# Protein content of formalin-fixed primary lung adenocarcinoma tissue from patients with distant metastases (human) (rows 1–269 of 1077)

Primary tumours from patients with advanced lung adenocarcinoma that had spread to distant organs were taken from formalin-fixed, paraffin-embedded archival blocks, some collected at autopsy. Areas with a high share of tumour cells were chosen, and proteins were extracted from thick sections and measured by data-independent mass spectrometry. Lung adenocarcinoma arises from glandular epithelium of the lung and often keeps markers of the alveolar type II cells it resembles.

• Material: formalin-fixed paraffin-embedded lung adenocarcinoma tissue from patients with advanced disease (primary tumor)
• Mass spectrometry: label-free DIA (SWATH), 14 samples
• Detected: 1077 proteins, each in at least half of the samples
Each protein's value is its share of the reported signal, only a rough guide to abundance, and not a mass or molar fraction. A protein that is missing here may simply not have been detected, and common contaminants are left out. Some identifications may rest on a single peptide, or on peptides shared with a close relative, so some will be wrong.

1. H2AC11/H2AC7/H2AC12/… (Histone H2A type 1) [77000 ppm]
2. HBA1 (Hemoglobin subunit alpha) [58000 ppm]
3. H3-3A (Histone H3.3) [48000 ppm]
4. HBB (Hemoglobin subunit beta) [42000 ppm]
5. ALB (Albumin) [26000 ppm]
6. ACTG1 (Actin, cytoplasmic 2) [22000 ppm]
7. H4C1 (Histone H4) [18000 ppm]
8. DEFA1/DEFA3 (Neutrophil defensin 1) [13000 ppm]
9. LDHA (L-lactate dehydrogenase A chain) [13000 ppm]
10. CTSD (Cathepsin D) [8300 ppm]
11. P0DOX5 (Immunoglobulin gamma-1 heavy chain) [7100 ppm]
12. FTL (Ferritin light chain) [6600 ppm]
13. GAPDH (Glyceraldehyde-3-phosphate dehydrogenase) [6400 ppm]
14. ENO1 (Alpha-enolase) [6300 ppm]
15. PRDX1 (Peroxiredoxin-1) [6200 ppm]
16. PKM (Pyruvate kinase PKM) [6100 ppm]
17. LDHB (L-lactate dehydrogenase B chain) [5800 ppm]
18. ANXA5 (Annexin A5) [5600 ppm]
19. IGKV3-15 (Immunoglobulin kappa variable 3-15) [5600 ppm]
20. ANXA2 (Annexin A2) [5500 ppm]
21. IGKC (Immunoglobulin kappa constant) [5100 ppm]
22. KRT19 (Keratin, type I cytoskeletal 19) [4900 ppm]
23. S100A6 (Protein S100-A6) [4800 ppm]
24. EEF1A1/EEF1A1P5 (Elongation factor 1-alpha 1) [4500 ppm]
25. RPS27A (Ubiquitin-ribosomal protein eS31 fusion protein) [4300 ppm]
26. P0DOX2 (Immunoglobulin alpha-2 heavy chain) [4200 ppm]
27. IGHG2 (Immunoglobulin heavy constant gamma 2) [4000 ppm]
28. IGKV3D-11/IGKV3-11 (Immunoglobulin kappa variable 3D-11) [3700 ppm]
29. HSPA8 (Heat shock cognate 71 kDa protein) [3600 ppm]
30. SERPINA3 (Alpha-1-antichymotrypsin) [3500 ppm]
31. ALDOA (Fructose-bisphosphate aldolase A) [3200 ppm]
32. HP (Haptoglobin) [3200 ppm]
33. RPS9 (Small ribosomal subunit protein uS4) [3200 ppm]
34. RPL13 (Large ribosomal subunit protein eL13) [3200 ppm]
35. RPS25 (Small ribosomal subunit protein eS25) [3200 ppm]
36. HSP90AB1 (Heat shock protein HSP 90-beta) [2800 ppm]
37. TUBA1A (Tubulin alpha-1A chain) [2800 ppm]
38. PPIA (Peptidyl-prolyl cis-trans isomerase A) [2700 ppm]
39. IGKV3-20 (Immunoglobulin kappa variable 3-20) [2700 ppm]
40. TUBB4B (Tubulin beta-4B chain) [2700 ppm]
41. RPS28 (Small ribosomal subunit protein eS28) [2700 ppm]
42. RPL15 (Large ribosomal subunit protein eL15) [2600 ppm]
43. ATP5F1A (ATP synthase F(1) complex subunit alpha, mitochondrial) [2600 ppm]
44. HSPB1 (Heat shock protein beta-1) [2600 ppm]
45. RPSA (Small ribosomal subunit protein uS2) [2600 ppm]
46. GSTP1 (Glutathione S-transferase P) [2600 ppm]
47. MDH2 (Malate dehydrogenase, mitochondrial) [2500 ppm]
48. H2BC5/H2BC4/H2BC18/… (Histone H2B type 1-D) [2500 ppm]
49. HNRNPA2B1 (Heterogeneous nuclear ribonucleoproteins A2/B1) [2500 ppm]
50. HBD (Hemoglobin subunit delta) [2500 ppm]
51. HSPA1A/HSPA1B (Heat shock 70 kDa protein 1A) [2500 ppm]
52. PALLD (Palladin) [2400 ppm, found in 12 of 14]
53. EYS (Protein eyes shut homolog) [2400 ppm]
54. HSP90B1 (Endoplasmin) [2400 ppm]
55. RPL18 (Large ribosomal subunit protein eL18) [2300 ppm]
56. H1-4/H1-3 (Histone H1.4) [2300 ppm]
57. MIF (Macrophage migration inhibitory factor) [2300 ppm]
58. NME2 (Nucleoside diphosphate kinase B) [2200 ppm]
59. FBN1 (Fibrillin-1) [2200 ppm]
60. CFL1 (Cofilin-1) [2200 ppm]
61. RPL31 (Large ribosomal subunit protein eL31) [2200 ppm]
62. RPS13 (Small ribosomal subunit protein uS15) [2200 ppm]
63. VIM (Vimentin) [2100 ppm]
64. HNRNPC (Heterogeneous nuclear ribonucleoproteins C1/C2) [2100 ppm]
65. KRT8 (Keratin, type II cytoskeletal 8) [2100 ppm]
66. TF (Serotransferrin) [2100 ppm]
67. GPNMB (Transmembrane glycoprotein NMB) [2100 ppm]
68. HSPE1 (10 kDa heat shock protein, mitochondrial) [2100 ppm]
69. EEF2 (Elongation factor 2) [2000 ppm]
70. RPS4X (Small ribosomal subunit protein eS4, X isoform) [2000 ppm]
71. EZR (Ezrin) [2000 ppm]
72. RPL7 (Large ribosomal subunit protein uL30) [2000 ppm]
73. COL6A3 (Collagen alpha-3(VI) chain) [2000 ppm]
74. RPS2 (Small ribosomal subunit protein uS5) [2000 ppm]
75. IGHA1 (Immunoglobulin heavy constant alpha 1) [1900 ppm]
76. MSN (Moesin) [1900 ppm]
77. SRSF3 (Serine/arginine-rich splicing factor 3) [1900 ppm]
78. PRDX2 (Peroxiredoxin-2) [1900 ppm]
79. RPS6 (Small ribosomal subunit protein eS6) [1900 ppm]
80. GSTO1 (Glutathione S-transferase omega-1) [1900 ppm]
81. KRT18 (Keratin, type I cytoskeletal 18) [1900 ppm]
82. DSTN (Destrin) [1900 ppm]
83. RPS16 (Small ribosomal subunit protein uS9) [1900 ppm]
84. EIF4A1 (Eukaryotic initiation factor 4A-I) [1800 ppm]
85. LGALS3 (Galectin-3) [1800 ppm]
86. PRDX6 (Peroxiredoxin-6) [1800 ppm]
87. LMNA (Prelamin-A/C) [1800 ppm]
88. KNTC1 (Kinetochore-associated protein 1) [1800 ppm]
89. FN1 (Fibronectin) [1800 ppm]
90. MYO10 (Unconventional myosin-X) [1700 ppm, found in 13 of 14]
91. RPS3 (Small ribosomal subunit protein uS3) [1700 ppm]
92. RPS18 (Small ribosomal subunit protein uS13) [1700 ppm]
93. ATP5F1B (ATP synthase F(1) complex subunit beta, mitochondrial) [1700 ppm]
94. RPL6 (Large ribosomal subunit protein eL6) [1700 ppm]
95. TKT (Transketolase) [1700 ppm]
96. PFN1 (Profilin-1) [1700 ppm]
97. RPL8 (Large ribosomal subunit protein uL2) [1700 ppm]
98. ARPC4 (Actin-related protein 2/3 complex subunit 4) [1700 ppm]
99. RPS14 (Small ribosomal subunit protein uS11) [1600 ppm]
100. TRAPPC9 (Trafficking protein particle complex subunit 9) [1600 ppm]
101. RPL22 (Large ribosomal subunit protein eL22) [1600 ppm]
102. IGLC2/IGLC3 (Immunoglobulin lambda constant 2) [1600 ppm]
103. HSPD1 (60 kDa heat shock protein, mitochondrial) [1600 ppm]
104. TPI1 (Triosephosphate isomerase) [1500 ppm]
105. PSMA4 (Proteasome subunit alpha type-4) [1500 ppm]
106. BLVRB (Flavin reductase (NADPH)) [1500 ppm]
107. ANXA1 (Annexin A1) [1500 ppm]
108. APCS (Serum amyloid P-component) [1500 ppm]
109. RAB11A/RAB11B (Ras-related protein Rab-11A) [1500 ppm]
110. APOB (Apolipoprotein B-100) [1400 ppm]
111. LTF (Lactotransferrin) [1400 ppm]
112. EIF4G1 (Eukaryotic translation initiation factor 4 gamma 1) [1400 ppm, found in 12 of 14]
113. MYL6 (Myosin light polypeptide 6) [1400 ppm]
114. PEBP1 (Phosphatidylethanolamine-binding protein 1) [1400 ppm]
115. GANAB (Neutral alpha-glucosidase AB) [1400 ppm]
116. TUBB6 (Tubulin beta-6 chain) [1400 ppm, found in 13 of 14]
117. NCL (Nucleolin) [1400 ppm]
118. HPX (Hemopexin) [1400 ppm]
119. VTN (Vitronectin) [1400 ppm]
120. CTSG (Cathepsin G) [1400 ppm]
121. RAN (GTP-binding nuclear protein Ran) [1400 ppm]
122. MACROH2A1 (Core histone macro-H2A.1) [1400 ppm]
123. PDIA3 (Protein disulfide-isomerase A3) [1400 ppm]
124. TAGLN2 (Transgelin-2) [1400 ppm]
125. RPL7A (Large ribosomal subunit protein eL8) [1400 ppm]
126. RACK1 (Small ribosomal subunit protein RACK1) [1400 ppm]
127. CTSB (Cathepsin B) [1300 ppm]
128. RPS26 (Small ribosomal subunit protein eS26) [1300 ppm]
129. PAFAH1B3 (Platelet-activating factor acetylhydrolase IB subunit alpha1) [1300 ppm]
130. PRDX5 (Peroxiredoxin-5, mitochondrial) [1300 ppm]
131. FGB (Fibrinogen beta chain) [1300 ppm]
132. AGR2 (Anterior gradient protein 2 homolog) [1300 ppm]
133. LYZ (Lysozyme C) [1300 ppm]
134. RPL13A (Large ribosomal subunit protein uL13) [1300 ppm]
135. HSPA9 (Stress-70 protein, mitochondrial) [1200 ppm]
136. RPS20 (Small ribosomal subunit protein uS10) [1200 ppm]
137. IGLL5 (Immunoglobulin lambda-like polypeptide 5) [1200 ppm, found in 13 of 14]
138. RPS11 (Small ribosomal subunit protein uS17) [1200 ppm]
139. P0DOX7 (Immunoglobulin kappa light chain) [1200 ppm]
140. FAU (Ubiquitin-like FUBI-ribosomal protein eS30 fusion protein) [1200 ppm]
141. RAP1B/RAP1A (Ras-related protein Rap-1b) [1200 ppm]
142. RPS21 (Small ribosomal subunit protein eS21) [1200 ppm]
143. DLST (Dihydrolipoyllysine-residue succinyltransferase component of 2-oxoglutarate dehydrogenase complex, mitochondrial) [1200 ppm]
144. TUBB (Tubulin beta chain) [1200 ppm]
145. RPL10A (Large ribosomal subunit protein uL1) [1200 ppm]
146. COL6A1 (Collagen alpha-1(VI) chain) [1200 ppm]
147. SRSF2 (Serine/arginine-rich splicing factor 2) [1200 ppm]
148. PARK7 (Parkinson disease protein 7) [1200 ppm]
149. S100A8 (Protein S100-A8) [1100 ppm]
150. RPS27L (Ribosomal protein eS27-like) [1100 ppm]
151. KRT7 (Keratin, type II cytoskeletal 7) [1100 ppm]
152. RPL19 (Large ribosomal subunit protein eL19) [1100 ppm]
153. DPYSL2 (Dihydropyrimidinase-related protein 2) [1100 ppm]
154. TYMP (Thymidine phosphorylase) [1100 ppm]
155. P4HB (Protein disulfide-isomerase) [1100 ppm]
156. FLNA (Filamin-A) [1100 ppm]
157. CDC5L (Cell division cycle 5-like protein) [1100 ppm, found in 13 of 14]
158. MT-CO2 (Cytochrome c oxidase subunit 2) [1100 ppm]
159. COL6A2 (Collagen alpha-2(VI) chain) [1100 ppm]
160. CA1 (Carbonic anhydrase 1) [1100 ppm]
161. TUBB2A (Tubulin beta-2A chain) [1100 ppm]
162. PSAP (Prosaposin) [1100 ppm, found in 13 of 14]
163. IGHV1-2 (Immunoglobulin heavy variable 1-2) [1100 ppm]
164. LCP1 (Plastin-2) [1100 ppm]
165. CNDP2 (Cytosolic non-specific dipeptidase) [1100 ppm]
166. HSPA5 (Endoplasmic reticulum chaperone BiP) [1000 ppm]
167. RPS15A (Small ribosomal subunit protein uS8) [1000 ppm]
168. SFPQ (Splicing factor, proline- and glutamine-rich) [1000 ppm]
169. VDAC2 (Non-selective voltage-gated ion channel VDAC2) [1000 ppm]
170. HNRNPK (Heterogeneous nuclear ribonucleoprotein K) [1000 ppm]
171. SNRPB/SNRPN (Small nuclear ribonucleoprotein-associated proteins B and B') [1000 ppm]
172. ASAH1 (Acid ceramidase) [990 ppm]
173. HLA-A (HLA class I histocompatibility antigen, A alpha chain) [990 ppm]
174. PPA1 (Inorganic pyrophosphatase) [990 ppm, found in 13 of 14]
175. YWHAZ (14-3-3 protein zeta/delta) [980 ppm]
176. NAPSA (Napsin-A) [980 ppm]
177. TUBA4A (Tubulin alpha-4A chain) [980 ppm]
178. CAPN1 (Calpain-1 catalytic subunit) [970 ppm]
179. IGKV3D-20 (Immunoglobulin kappa variable 3D-20) [970 ppm, found in 12 of 14]
180. MYH9 (Myosin-9) [960 ppm]
181. SERPINA1 (Alpha-1-antitrypsin) [950 ppm]
182. IGHG4 (Immunoglobulin heavy constant gamma 4) [950 ppm, found in 13 of 14]
183. RPLP0/RPLP0P6 (Large ribosomal subunit protein uL10) [940 ppm]
184. RPS7 (Small ribosomal subunit protein eS7) [920 ppm]
185. MYL12B/MYL12A (Myosin regulatory light chain 12B) [920 ppm]
186. RPL23 (Large ribosomal subunit protein uL14) [910 ppm]
187. GDI2 (Rab GDP dissociation inhibitor beta) [910 ppm]
188. VAT1 (Synaptic vesicle membrane protein VAT-1 homolog) [910 ppm]
189. RAB1B (Ras-related protein Rab-1B) [910 ppm]
190. CTSZ (Cathepsin Z) [890 ppm]
191. TALDO1 (Transaldolase) [890 ppm]
192. PGD (6-phosphogluconate dehydrogenase, decarboxylating) [890 ppm]
193. PSMB2 (Proteasome subunit beta type-2) [890 ppm]
194. SRSF7 (Serine/arginine-rich splicing factor 7) [880 ppm]
195. PPIB (Peptidyl-prolyl cis-trans isomerase B) [870 ppm]
196. RPL12 (Large ribosomal subunit protein uL11) [870 ppm]
197. CRYBG2 (Beta/gamma crystallin domain-containing protein 2) [860 ppm, found in 11 of 14]
198. VCP (Transitional endoplasmic reticulum ATPase) [850 ppm]
199. ELANE (Neutrophil elastase) [850 ppm]
200. SRSF6 (Serine/arginine-rich splicing factor 6) [840 ppm]
201. TPP1 (Tripeptidyl-peptidase 1) [830 ppm]
202. HLA-DRB1 (HLA class II histocompatibility antigen, DRB1 beta chain) [830 ppm]
203. GSN (Gelsolin) [820 ppm]
204. PGK1 (Phosphoglycerate kinase 1) [820 ppm]
205. H2BC11 (Histone H2B type 1-J) [820 ppm]
206. RPL10 (Large ribosomal subunit protein uL16) [820 ppm]
207. ARHGDIA (Rho GDP-dissociation inhibitor 1) [810 ppm]
208. LGALS3BP (Galectin-3-binding protein) [810 ppm]
209. RPL30 (Large ribosomal subunit protein eL30) [810 ppm]
210. FGA (Fibrinogen alpha chain) [800 ppm]
211. CBR1 (Carbonyl reductase [NADPH] 1) [800 ppm]
212. RPL26 (Large ribosomal subunit protein uL24) [800 ppm]
213. RPL34 (Large ribosomal subunit protein eL34) [800 ppm]
214. CORO1A (Coronin-1A) [800 ppm, found in 13 of 14]
215. CAT (Catalase) [790 ppm]
216. RPL27A (Large ribosomal subunit protein uL15) [790 ppm]
217. RAB7A (Ras-related protein Rab-7a) [790 ppm]
218. PHB1 (Prohibitin 1) [790 ppm]
219. NIPSNAP2 (Protein NipSnap homolog 2) [780 ppm]
220. SRSF1 (Serine/arginine-rich splicing factor 1) [770 ppm]
221. HNRNPD (Heterogeneous nuclear ribonucleoprotein D0) [770 ppm, found in 13 of 14]
222. CAPG (Macrophage-capping protein) [770 ppm]
223. ARPC3 (Actin-related protein 2/3 complex subunit 3) [760 ppm]
224. SSBP1 (Single-stranded DNA-binding protein, mitochondrial) [760 ppm]
225. RPL4 (Large ribosomal subunit protein uL4) [760 ppm]
226. EEF1D (Elongation factor 1-delta) [760 ppm]
227. COL4A2 (Collagen alpha-2(IV) chain) [760 ppm]
228. SELENBP1 (Methanethiol oxidase) [750 ppm]
229. CALM1/CALM2/CALM3 (Calmodulin-1) [750 ppm, found in 13 of 14]
230. LAMP1 (Lysosome-associated membrane glycoprotein 1) [750 ppm]
231. GNAI2 (Guanine nucleotide-binding protein G(i) subunit alpha-2) [750 ppm, found in 11 of 14]
232. H2AC21 (Histone H2A type 2-B) [750 ppm]
233. PA2G4 (Proliferation-associated protein 2G4) [740 ppm]
234. ANXA4 (Annexin A4) [740 ppm]
235. CCT8 (T-complex protein 1 subunit theta) [740 ppm]
236. POSTN (Periostin) [730 ppm]
237. SNRPD3 (Small nuclear ribonucleoprotein Sm D3) [730 ppm]
238. RPL14 (Large ribosomal subunit protein eL14) [720 ppm]
239. SYNCRIP (Heterogeneous nuclear ribonucleoprotein Q) [720 ppm]
240. RPS29 (Small ribosomal subunit protein uS14) [720 ppm]
241. PCBP2 (Poly(rC)-binding protein 2) [720 ppm]
242. PSMB4 (Proteasome subunit beta type-4) [710 ppm]
243. CAPZA2 (F-actin-capping protein subunit alpha-2) [710 ppm]
244. PRPS2/PRPS1 (Ribose-phosphate pyrophosphokinase 2) [710 ppm, found in 12 of 14]
245. RPL18A (Large ribosomal subunit protein eL20) [710 ppm]
246. ACTR3 (Actin-related protein 3) [700 ppm]
247. TUFM (Elongation factor Tu, mitochondrial) [700 ppm]
248. RPS8 (Small ribosomal subunit protein eS8) [700 ppm]
249. CP (Ceruloplasmin) [700 ppm]
250. PCBP1 (Poly(rC)-binding protein 1) [690 ppm]
251. PSMB6 (Proteasome subunit beta type-6) [690 ppm]
252. FBP1 (Fructose-1,6-bisphosphatase 1) [690 ppm]
253. RPL23A (Large ribosomal subunit protein uL23) [690 ppm]
254. UGDH (UDP-glucose 6-dehydrogenase) [680 ppm]
255. RPL3 (Large ribosomal subunit protein uL3) [670 ppm]
256. ATP5ME (ATP synthase F(0) complex subunit e, mitochondrial) [670 ppm, found in 13 of 14]
257. SSR4 (Translocon-associated protein subunit delta) [670 ppm]
258. VCAN (Versican core protein) [670 ppm]
259. YWHAG (14-3-3 protein gamma) [670 ppm]
260. TAGLN (Transgelin) [670 ppm]
261. CCAR1 (Cell division cycle and apoptosis regulator protein 1) [660 ppm, found in 13 of 14]
262. SLC25A3 (Solute carrier family 25 member 3) [660 ppm, found in 12 of 14]
263. PDIA6 (Protein disulfide-isomerase A6) [660 ppm]
264. RPL11 (Large ribosomal subunit protein uL5) [650 ppm]
265. RPS23 (Small ribosomal subunit protein uS12) [640 ppm]
266. HADHB (Trifunctional enzyme subunit beta, mitochondrial) [640 ppm]
267. PSMA6 (Proteasome subunit alpha type-6) [640 ppm]
268. RPL29 (Large ribosomal subunit protein eL29) [640 ppm]
269. ACTN4 (Alpha-actinin-4) [640 ppm]

Values are shares of the total measured protein intensity, not absolute amounts. Histones, glycolytic enzymes such as LDHA, GAPDH and enolase, and ribosomal proteins rank high, as expected for densely cellular tumour tissue. Haemoglobin, albumin, haptoglobin, immunoglobulins and neutrophil defensins come from blood, plasma and immune infiltrates in the sampled tissue, and several of them outrank the tumour's own epithelial markers, so the samples are far from pure tumour. Keratin 19 and napsin A reflect the glandular lung epithelium from which these tumours arise.